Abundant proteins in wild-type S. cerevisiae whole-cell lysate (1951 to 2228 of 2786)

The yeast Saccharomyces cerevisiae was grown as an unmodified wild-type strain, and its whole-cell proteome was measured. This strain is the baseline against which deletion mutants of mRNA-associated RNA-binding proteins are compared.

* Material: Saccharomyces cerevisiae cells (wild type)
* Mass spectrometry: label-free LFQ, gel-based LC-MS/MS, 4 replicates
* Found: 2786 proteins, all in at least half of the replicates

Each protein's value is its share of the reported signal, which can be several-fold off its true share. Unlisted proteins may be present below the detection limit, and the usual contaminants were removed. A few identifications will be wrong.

Dihydrofolate reductase (DFR1) [P07807]: 19 ppm; General negative regulator of transcription subunit 4 (MOT2) [P34909]: 18 ppm; Protein PAM1 (PAM1) [P37304]: 18 ppm; Poly(A) RNA polymerase protein 2 (PAP2) [P53632]: 18 ppm; Uncharacterized protein YPL245W (YPL245W) [Q12179]: 18 ppm; Transcriptional regulatory protein RXT2 (RXT2) [P38255]: 18 ppm; Glutaredoxin-8 (GRX8) [Q05926]: 18 ppm; Nucleoporin NDC1 (NDC1) [P32500]: 18 ppm, detected in 3 of 4; Protein disulfide-isomerase MPD1 (MPD1) [Q12404]: 18 ppm; ERAD-associated E3 ubiquitin-protein ligase component HRD3 (HRD3) [Q05787]: 18 ppm; RNA exonuclease NGL2 (NGL2) [Q03264]: 18 ppm; Biotin synthase, mitochondrial (BIO2) [P32451]: 18 ppm; Protein SLF1 (SLF1) [Q12034]: 18 ppm; Acireductone dioxygenase (ADI1) [Q03677]: 18 ppm; Synaptobrevin homolog 2 (SNC2) [P33328]: 18 ppm, detected in 2 of 4; Conserved oligomeric Golgi complex subunit 3 (COG3) [P40094]: 18 ppm.
Protein AST1 (AST1) [P35183]: 18 ppm; Branchpoint-bridging protein (MSL5) [Q12186]: 18 ppm; Transcription initiation factor IIB (SUA7) [P29055]: 18 ppm; Serine/threonine-protein kinase SKY1 (SKY1) [Q03656]: 18 ppm, detected in 3 of 4; Thiamine pyrophosphokinase (THI80) [P35202]: 18 ppm; Bud neck protein 5 (BNI5) [P53890]: 18 ppm; Uridine kinase (URK1) [P27515]: 18 ppm; SEH-associated protein 4 (SEA4) [P38164]: 18 ppm; 6-phosphogluconolactonase-like protein 1 (SOL1) [P50278]: 18 ppm; Hexaprenyl pyrophosphate synthase, mitochondrial (COQ1) [P18900]: 18 ppm; Exosome complex component RRP42 (RRP42) [Q12277]: 18 ppm, detected in 3 of 4; Secretory component protein SHR3 (SHR3) [Q02774]: 18 ppm; Ankyrin repeat-containing protein YGL242C (YGL242C) [P53066]: 18 ppm; Protein transport protein TIP20 (TIP20) [P33891]: 18 ppm; RNA polymerase-associated protein LEO1 (LEO1) [P38439]: 18 ppm; DNA-directed RNA polymerase II subunit RPB9 (RPB9) [P27999]: 18 ppm, detected in 3 of 4.
Leucine carboxyl methyltransferase 1 (PPM1) [Q04081]: 18 ppm; Mitochondrial import inner membrane translocase subunit TIM54 (TIM54) [P47045]: 18 ppm; Conserved oligomeric Golgi complex subunit 4 (COG4) [Q06096]: 18 ppm; Phosphatidylinositol 4-kinase PIK1 (PIK1) [P39104]: 18 ppm; Mediator of RNA polymerase II transcription subunit 15 (GAL11) [P19659]: 18 ppm; Protein PEA2 (PEA2) [P40091]: 18 ppm; Uncharacterized protein YDL144C (YDL144C) [Q07589]: 18 ppm; Uncharacterized vacuolar membrane protein YNL115C (YNL115C) [P53925]: 17 ppm; Endoplasmic reticulum membrane protein complex subunit 10 (EMC10) [Q12025]: 17 ppm, detected in 3 of 4; Polyphosphatidylinositol phosphatase INP52 (INP52) [P50942]: 17 ppm, detected in 3 of 4; PAB1-binding protein 2 (PBP2) [P38151]: 17 ppm, detected in 3 of 4; Translation machinery-associated protein 64 (TMA64) [Q04600]: 17 ppm; Guanine nucleotide-binding protein alpha-1 subunit (GPA1) [P08539]: 17 ppm; Small ribosomal subunit protein mS46 (RSM28) [Q03430]: 17 ppm; Sterol esterase 1 (YEH1) [Q07804]: 17 ppm; Eukaryotic translation initiation factor 5A-2 (ANB1) [P19211]: 17 ppm.
Large ribosomal subunit protein bL33m (MRPL39) [P36533]: 17 ppm, detected in 3 of 4; Mediator of RNA polymerase II transcription subunit 20 (SRB2) [P34162]: 17 ppm; Putative mitochondrial cysteine synthase (MCY1) [P53206]: 17 ppm; Kynurenine 3-monooxygenase (BNA4) [P38169]: 17 ppm; Cell division control protein 31 (CDC31) [P06704]: 17 ppm; Glutathione transferase 3 (GTT3) [P39996]: 17 ppm; Regulator of ribosome biosynthesis (RRS1) [Q08746]: 17 ppm; Uncharacterized membrane protein YGR026W (YGR026W) [P53217]: 17 ppm; Large ribosomal subunit protein mL41 (MRPL27) [P36526]: 17 ppm; Apurinic-apyrimidinic endonuclease 1 (APN1) [P22936]: 17 ppm; Iron transporter SMF3 (SMF3) [Q12078]: 17 ppm; Phospholipid-transporting ATPase NEO1 (NEO1) [P40527]: 17 ppm; Type 2A phosphatase-associated protein 42 (TAP42) [Q04372]: 17 ppm; Suppressor of glycerol defect protein 1 (SGD1) [Q06132]: 17 ppm; Serine/threonine-protein kinase CAK1 (CAK1) [P43568]: 17 ppm; Bud site selection protein 22 (BUD22) [Q04347]: 17 ppm.
Lanosterol synthase ERG7 (ERG7) [P38604]: 17 ppm; SERF-like protein YDL085C-A (YDL085C-A) [Q3E7B7]: 17 ppm; Uncharacterized protein YJR142W (YJR142W) [P47173]: 17 ppm; OTU domain-containing protein 2 (OTU2) [P38747]: 17 ppm; N-(5'-phosphoribosyl)anthranilate isomerase (TRP1) [P00912]: 17 ppm, detected in 3 of 4; Factor arrest protein 8 (FAR8) [Q05040]: 17 ppm; Protein transport protein SEC1 (SEC1) [P30619]: 17 ppm; Chitin synthase 1 (CHS1) [P08004]: 17 ppm; Atypical kinase COQ8, mitochondrial (COQ8) [P27697]: 17 ppm, detected in 3 of 4; Ribonuclease 3 (RNT1) [Q02555]: 17 ppm, detected in 3 of 4; Protein SDS24 (SDS24) [P38314]: 17 ppm; Vacuolar protein sorting-associated protein 5 (VPS5) [Q92331]: 16 ppm; High-affinity hexose transporter HXT6 (HXT6/HXT7) [P39003]: 16 ppm, detected in 3 of 4; Regulator of V-ATPase in vacuolar membrane protein 1 (RAV1) [P47104]: 16 ppm; Enhancer of mRNA-decapping protein 1 (EDC1) [P53080]: 16 ppm; Tropomyosin-2 (TPM2) [P40414]: 16 ppm.
Vacuolar protein sorting-associated protein 28 (VPS28) [Q02767]: 16 ppm, detected in 3 of 4; Mitochondrial import receptor subunit TOM22 (TOM22) [P49334]: 16 ppm, detected in 3 of 4; Transcription initiation factor IIA subunit 2 (TOA2) [P32774]: 16 ppm; Large ribosomal subunit protein mL60 (MRPL31) [P14063]: 16 ppm, detected in 3 of 4; Protein STE12 (STE12) [P13574]: 16 ppm; NEDD8-like protein RUB1 (RUB1) [Q03919]: 16 ppm; Protein OPI10 (OPI10) [Q08202]: 16 ppm; Uncharacterized protein YKL063C (YKL063C) [P35725]: 16 ppm; Transcriptional regulator CRZ1 (CRZ1) [P53968]: 16 ppm; SWI/SNF global transcription activator complex subunit SWP82 (SWP82) [P43554]: 16 ppm; Activator of stress genes 1 (ASG1) [P40467]: 16 ppm; Chitin synthase 3 (CHS3) [P29465]: 16 ppm; Exosome complex component RRP40 (RRP40) [Q08285]: 16 ppm; Trafficking protein particle complex subunit 23 (TRS23) [Q03784]: 16 ppm; Glycolytic genes transcriptional activator GCR2 (GCR2) [Q01722]: 16 ppm, detected in 3 of 4; Riboflavin kinase (FMN1) [Q03778]: 16 ppm.
ER-derived vesicles protein ERV41 (ERV41) [Q04651]: 16 ppm; Family of serine hydrolases 2 (FSH2) [Q05015]: 16 ppm, detected in 3 of 4; Bile pigment transporter 1 (BPT1) [P14772]: 16 ppm; General transcription and DNA repair factor IIH helicase subunit XPD/RAD3 (RAD3) [P06839]: 16 ppm; Proteasome subunit beta type-3 (PUP3) [P25451]: 16 ppm; Protein BNI1 (BNI1) [P41832]: 16 ppm; Uncharacterized RNA-binding protein YGR250C (YGR250C) [P53316]: 16 ppm; DNA repair protein RAD51 (RAD51) [P25454]: 16 ppm; rRNA-processing protein FYV7 (FYV7) [Q12247]: 16 ppm; General transcription and DNA repair factor IIH subunit TFB1 (TFB1) [P32776]: 16 ppm; Glycerol-3-phosphate O-acyltransferase 1 (SCT1) [P32784]: 16 ppm; tRNA (carboxymethyluridine(34)-5-O)-methyltransferase (TRM9) [P49957]: 16 ppm; Uncharacterized protein YGR017W (YGR017W) [P53210]: 16 ppm; Inositol phosphorylceramide synthase regulatory subunit KEI1 (KEI1) [Q06346]: 16 ppm, detected in 3 of 4; Sorting nexin-3 (SNX3) [Q08826]: 16 ppm; Leu/Val/Ile amino-acid permease (BAP2) [P38084]: 16 ppm.
Mitochondrial intermembrane space import and assembly protein 40 (MIA40) [P36046]: 16 ppm; Elongator complex protein 6 (ELP6) [Q04868]: 16 ppm; THO complex subunit MFT1 (MFT1) [P33441]: 16 ppm, detected in 3 of 4; Mediator of RNA polymerase II transcription subunit 17 (SRB4) [P32569]: 16 ppm; Transcriptional activator/repressor GIS1 (GIS1) [Q03833]: 16 ppm, detected in 3 of 4; Phosphatidylinositol 4-kinase STT4 (STT4) [P37297]: 16 ppm; EKC/KEOPS complex subunit CGI121 (CGI121) [Q03705]: 16 ppm; U3 small nucleolar ribonucleoprotein protein IMP4 (IMP4) [P53941]: 15 ppm; Serine/threonine-protein kinase AKL1 (AKL1) [P38080]: 15 ppm; Monothiol glutaredoxin-4 (GRX4) [P32642]: 15 ppm; Transcription regulatory protein SNF2 (SNF2) [P22082]: 15 ppm; Small ribosomal subunit protein uS3m (VAR1) [P02381]: 15 ppm; Serine/threonine-protein phosphatase PP2A-2 catalytic subunit (PPH22/PPH21) [P23595]: 15 ppm; Protein DOS2 (DOS2) [P54858]: 15 ppm, detected in 3 of 4; ARF guanine-nucleotide exchange factor 1 (GEA1) [P47102]: 15 ppm; Tyrosine-protein phosphatase 1 (PTP1) [P25044]: 15 ppm.
Exocyst complex component SEC5 (SEC5) [P89102]: 15 ppm; Cytochrome b-c1 complex subunit 7, mitochondrial (QCR7) [P00128]: 15 ppm, detected in 2 of 4; Large ribosomal subunit protein bL28m (MRPL24) [P36525]: 15 ppm; Acetylornithine aminotransferase, mitochondrial (ARG8) [P18544]: 15 ppm; Aminodeoxychorismate synthase (ABZ1) [P37254]: 15 ppm; tRNA(His) guanylyltransferase (THG1) [P53215]: 15 ppm, detected in 3 of 4; Histone deacetylase HDA1 (HDA1) [P53973]: 15 ppm; ATP-dependent RNA helicase DBP7 (DBP7) [P36120]: 15 ppm; GTPase-activating protein GYP5 (GYP5) [Q12344]: 15 ppm; Uncharacterized protein YHR127W (YHR127W) [P38833]: 15 ppm; Vacuolar protein sorting-associated protein 53 (VPS53) [P47061]: 15 ppm; Probable prephenate dehydratase (PHA2) [P32452]: 15 ppm; Processing of GAS1 and ALP protein 2 (PGA2) [P53903]: 15 ppm; Protein SCO1, mitochondrial (SCO1) [P23833]: 15 ppm; Protein SMY2 (SMY2) [P32909]: 15 ppm; Non-SCF-type F-box protein ROY1 (ROY1) [Q04847]: 15 ppm.
HAT1-interacting factor 1 (HIF1) [Q12373]: 15 ppm; Small ribosomal subunit protein bS21m (MRP21) [P38175]: 15 ppm; Vacuolar protein sorting-associated protein 9 (VPS9) [P54787]: 15 ppm, detected in 3 of 4; Ribonuclease P/MRP protein subunit RPP1 (RPP1) [P38786]: 15 ppm; Protein WHI4 (WHI4) [Q07655]: 15 ppm; DNA polymerase epsilon subunit C (DPB3) [P27344]: 15 ppm; Protein FMP27, mitochondrial (FMP27) [Q06179]: 15 ppm; Protein arginine N-methyltransferase HSL7 (HSL7) [P38274]: 15 ppm; Alcohol dehydrogenase 5 (ADH5) [P38113]: 15 ppm; DNA mismatch repair protein MLH1 (MLH1) [P38920]: 15 ppm; Histone H2A.Z (HTZ1) [Q12692]: 15 ppm, detected in 3 of 4; Transcription initiation factor IIE subunit alpha (TFA1) [P36100]: 15 ppm; 26S proteasome regulatory subunit RPN14 (RPN14) [P53196]: 15 ppm; Nonsense-mediated mRNA decay protein 5 (NMD5) [P46970]: 15 ppm; Phosphatidylglycerol phospholipase C (PGC1) [Q08959]: 15 ppm; Protein ATP12, mitochondrial (ATP12) [P22135]: 15 ppm.
Protein MLF3 (MLF3) [P32047]: 15 ppm, detected in 3 of 4; GPI transamidase component GPI16 (GPI16) [P38875]: 15 ppm; Pheromone alpha factor receptor (STE2) [D6VTK4]: 15 ppm; DnaJ-related protein SCJ1 (SCJ1) [P25303]: 15 ppm; Increased recombination centers protein 22 (IRC22) [P40006]: 15 ppm, detected in 3 of 4; Small ribosomal subunit protein uS5m (MRPS5) [P33759]: 15 ppm; Mitochondrial hydrolase YKR070W (YKR070W) [P36151]: 15 ppm; DNA replication licensing factor MCM2 (MCM2) [P29469]: 15 ppm; mRNA export factor GLE2 (GLE2) [P40066]: 14 ppm, detected in 3 of 4; AP-1 accessory protein LAA1 (LAA1) [P39526]: 14 ppm; Glycine--tRNA ligase 2 (GRS2) [Q06817]: 14 ppm; Monothiol glutaredoxin-6 (GRX6) [Q12438]: 14 ppm; Transcriptional regulatory protein RCO1 (RCO1) [Q04779]: 14 ppm; Probable DNA-binding protein SNT1 (SNT1) [P25357]: 14 ppm; AP-3 complex subunit mu (APM3) [P38153]: 14 ppm; Endopolyphosphatase (PPN1) [Q04119]: 14 ppm, detected in 3 of 4.
Inner nuclear membrane protein SRC1 (SRC1) [Q03707]: 14 ppm, detected in 3 of 4; Regulator of Ty1 transposition protein 107 (RTT107) [P38850]: 14 ppm; NADPH-dependent diflavin oxidoreductase 1 (TAH18) [Q12181]: 14 ppm; Large ribosomal subunit protein uL1m (MRPL1) [Q04599]: 14 ppm; Transcriptional activator/repressor MOT3 (MOT3) [P54785]: 14 ppm, detected in 3 of 4; Signal transduction protein MDG1 (MDG1) [P53885]: 14 ppm; mRNA cap guanine-N(7) methyltransferase (ABD1) [P32783]: 14 ppm; Small ribosomal subunit protein mS35 (RSM24) [Q03976]: 14 ppm; SAGA complex/transcription factor TFIID complex subunit TAF10 (TAF10) [Q12030]: 14 ppm; Non-histone chromosomal protein 6A (NHP6A) [P11632]: 14 ppm, detected in 2 of 4; HSP70 co-chaperone SNL1 (SNL1) [P40548]: 14 ppm; Ribonuclease H2 subunit B (RNH202) [Q05635]: 14 ppm; Dephospho-CoA kinase CAB5 (CAB5) [Q03941]: 14 ppm; ER-derived vesicles protein ERV29 (ERV29) [P53337]: 14 ppm, detected in 3 of 4; Protein SKG3 (SKG3) [Q06315]: 14 ppm, detected in 2 of 4; Nucleoporin NUP53 (NUP53) [Q03790]: 14 ppm.
Protein MAK11 (MAK11) [P20484]: 14 ppm; Transcriptional regulatory protein RXT3 (RXT3) [Q07458]: 14 ppm; 26S proteasome complex subunit SEM1 (SEM1) [O94742]: 14 ppm; Transcription elongation factor SPT4 (SPT4) [P32914]: 14 ppm; GTPase-activating protein GYP6 (GYP6) [P32806]: 14 ppm; Kinetochore protein SLK19 (SLK19) [Q08581]: 14 ppm; Kinetochore protein NUF2 (NUF2) [P33895]: 14 ppm, detected in 2 of 4; Mediator of RNA polymerase II transcription subunit 7 (MED7) [Q08278]: 14 ppm, detected in 3 of 4; Ubiquitin carboxyl-terminal hydrolase 8 (UBP8) [P50102]: 14 ppm; Large ribosomal subunit protein uL15m (MRPL10) [P36520]: 14 ppm; Altered inheritance of mitochondria protein 21 (AIM21) [P40563]: 14 ppm; Suppressor of disruption of TFIIS (SDT1) [P53078]: 14 ppm; Exosome complex component MTR3 (MTR3) [P48240]: 14 ppm, detected in 2 of 4; Apoptosis-inducing factor 1 (AIF1) [P52923]: 14 ppm; Protein SDS23 (SDS23) [P53172]: 14 ppm; Sorting nexin MVP1 (MVP1) [P40959]: 14 ppm.
Serine/threonine-protein kinase PTK2/STK2 (PTK2) [P47116]: 14 ppm; Large ribosomal subunit protein mL67 (MHR1) [Q06630]: 14 ppm; Conserved oligomeric Golgi complex subunit 8 (COG8) [Q04632]: 14 ppm; Transcription factor tau 95 kDa subunit (TFC1) [P32367]: 14 ppm; Protein-lysine N-methyltransferase EFM4 (EFM4) [P40516]: 14 ppm; Uncharacterized protein YER152C (YER152C) [P10356]: 14 ppm, detected in 3 of 4; General negative regulator of transcription subunit 2 (CDC36) [P06100]: 14 ppm; Small ribosomal subunit protein uS19m (RSM19) [P53733]: 14 ppm; Endoribonuclease YSH1 (YSH1) [Q06224]: 14 ppm; ATP-dependent rRNA helicase SPB4 (SPB4) [P25808]: 14 ppm; Pre-mRNA-splicing factor 8 (PRP8) [P33334]: 14 ppm; eIF-2-alpha kinase GCN2 (GCN2) [P15442]: 14 ppm; CRAL-TRIO domain-containing protein YKL091C (YKL091C) [P33324]: 14 ppm; Transposon Ty1-OL Gag-Pol polyprotein (TY1B-OL) [Q12273]: 13 ppm; UPF0587 protein YCR090C (YCR090C) [P25654]: 13 ppm; Pre-mRNA-splicing factor RSE1 (RSE1) [Q04693]: 13 ppm.
Phosphatidic acid phosphohydrolase 1 (PAH1) [P32567]: 13 ppm; Protein SLM4 (SLM4) [P38247]: 13 ppm; SAGA complex subunit SPT8 (SPT8) [P38915]: 13 ppm; Regulatory protein SWI6 (SWI6) [P09959]: 13 ppm; Putative endoplasmic reticulum mannosidase MNL2 (MNL2) [Q12205]: 13 ppm; Serine/threonine-protein kinase HAL5 (HAL5) [P38970]: 13 ppm; mRNA transport regulator MTR2 (MTR2) [P34232]: 13 ppm; Ubiquitin-conjugating enzyme E2-34 kDa (CDC34) [P14682]: 13 ppm; Protein ERP3 (ERP3) [Q12403]: 13 ppm; Delta(14)-sterol reductase ERG24 (ERG24) [P32462]: 13 ppm; Cold sensitive U2 snRNA suppressor 1 (CUS1) [Q02554]: 13 ppm, detected in 3 of 4; Epsin-2 (ENT2) [Q05785]: 13 ppm; 3',5'-cyclic-nucleotide phosphodiesterase 1 (PDE1) [P22434]: 13 ppm; Mitogen-activated protein kinase KSS1 (KSS1) [P14681]: 13 ppm; Ino eighty subunit 3 (IES3) [Q12345]: 13 ppm, detected in 3 of 4; ISWI one complex protein 2 (IOC2) [Q12072]: 13 ppm.
Sister chromatid cohesion protein 2 (SCC2) [Q04002]: 13 ppm; Protein kinase C-like 1 (PKC1) [P24583]: 13 ppm; Ubiquitin carboxyl-terminal hydrolase 10 (UBP10) [P53874]: 13 ppm; SNF1 protein kinase subunit beta-3 (GAL83) [Q04739]: 13 ppm; Pre-rRNA-processing protein TSR2 (TSR2) [Q06672]: 13 ppm; Pyruvate decarboxylase isozyme 2 (PDC5) [P16467]: 13 ppm; Congo red hypersensitive protein 1 (CRH1) [P53301]: 13 ppm; DNA repair protein RAD1 (RAD1) [P06777]: 13 ppm, detected in 3 of 4; Altered inheritance of mitochondria protein 24, mitochondrial (AIM24) [P47127]: 13 ppm; Phosphate system positive regulatory protein PHO4 (PHO4) [P07270]: 13 ppm; Tyrosine-protein phosphatase CDC14 (CDC14) [Q00684]: 13 ppm; DBF2 kinase activator protein MOB1 (MOB1) [P40484]: 13 ppm, detected in 3 of 4; Polyamine transporter 3 (TPO3) [Q06451]: 13 ppm; Translation machinery-associated protein 7 (TMA7) [Q3E764]: 13 ppm, detected in 2 of 4; Conserved oligomeric Golgi complex subunit 5 (COG5) [P53951]: 13 ppm; Transcriptional regulator URE2 (URE2) [P23202]: 13 ppm.
Uncharacterized protein YJL049W (YJL049W) [P47048]: 13 ppm, detected in 3 of 4; Lysine-specific permease (LYP1) [P32487]: 13 ppm; Protein MEH1 (MEH1) [Q02205]: 13 ppm; Mitochondrial inner membrane m-AAA protease component YTA10 (AFG3) [P39925]: 13 ppm; Mitochondrial outer membrane protein OM14 (OM14) [P38325]: 13 ppm; tRNA pseudouridine(38/39) synthase (DEG1) [P31115]: 13 ppm, detected in 3 of 4; Ubiquitin ligase-binding protein BUL1 (BUL1) [P48524]: 13 ppm; Alcohol O-acetyltransferase 2 (ATF2) [P53296]: 13 ppm; RHO GTPase-activating protein RGD1 (RGD1) [P38339]: 13 ppm; Cell membrane protein YLR413W (YLR413W) [Q06689]: 13 ppm; Protein DOM34 (DOM34) [P33309]: 13 ppm; RNA polymerase II subunit B1 CTD phosphatase RTR1 (RTR1) [P40084]: 13 ppm, detected in 3 of 4; Adenylate cyclase (CYR1) [P08678]: 13 ppm; DNA replication licensing factor MCM7 (MCM7) [P38132]: 13 ppm; Recyclin-1 (RCY1) [P39531]: 13 ppm; Replication factor A protein 3 (RFA3) [P26755]: 13 ppm.
Ribosome biogenesis protein UTP30 (UTP30) [P36144]: 12 ppm; GTPase-activating protein GYP1 (GYP1) [Q08484]: 12 ppm; Peptidyl-tRNA hydrolase 2 (PTH2) [P34222]: 12 ppm; U1 small nuclear ribonucleoprotein 70 kDa homolog (SNP1) [Q00916]: 12 ppm, detected in 3 of 4; Mitochondrial fission 1 protein (FIS1) [P40515]: 12 ppm; Uncharacterized protein YOR238W (YOR238W) [Q08634]: 12 ppm.